SAOUHSC_02742, Amino acid transporter, putative, Staphylococcus aureus

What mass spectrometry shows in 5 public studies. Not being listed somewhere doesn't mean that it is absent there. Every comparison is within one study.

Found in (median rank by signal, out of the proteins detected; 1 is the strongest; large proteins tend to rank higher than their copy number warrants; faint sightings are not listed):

  cultured cells [#1000 of 1600 (3 studies, 520 to 1100)]

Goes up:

  ciprofloxacin-resistant Staphylococcus aureus (strain NCTC 8325 background); A549 cell infection environment vs TSB medium: 4.7-fold (n=3)
  ciprofloxacin-sensitive Staphylococcus aureus (strain NCTC 8325 background); A549 cell infection environment vs TSB medium: 2.4-fold (n=3)

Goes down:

  Staphylococcus aureus USA300 JE2 strains grown in Mueller-Hinton broth; monensin-resistant mutant 1 vs susceptible parent strain: 1.4-fold (n=2)
  Staphylococcus aureus USA300 JE2 strains grown in Mueller-Hinton broth; monensin-resistant mutant 2 vs susceptible parent strain: 2.8-fold (n=2)
  Staphylococcus aureus USA300 JE2 strains grown in Mueller-Hinton broth; monensin-resistant mutant 3 vs susceptible parent strain: 3.4-fold (n=2)
  Staphylococcus aureus USA300 JE2 strains grown in Mueller-Hinton broth; monensin-resistant mutant 4 vs susceptible parent strain: 3.4-fold (n=2)